Rab GDP dissociation inhibitor (gdi2.L) in Xenopus laevis [A0A1L8GZG8]

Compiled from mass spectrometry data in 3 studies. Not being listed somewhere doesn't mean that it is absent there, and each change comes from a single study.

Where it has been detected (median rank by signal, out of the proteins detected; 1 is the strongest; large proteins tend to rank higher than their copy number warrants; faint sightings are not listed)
oocytes | rank 290 of 5100 (1 study)
animal cap blastomeres | rank 390 of 740 (1 study)

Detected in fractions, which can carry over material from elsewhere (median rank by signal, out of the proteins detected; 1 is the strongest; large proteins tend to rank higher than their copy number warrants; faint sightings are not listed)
D11 blastomere, aspirated subcellular portion | rank 100 of 1200 (1 study)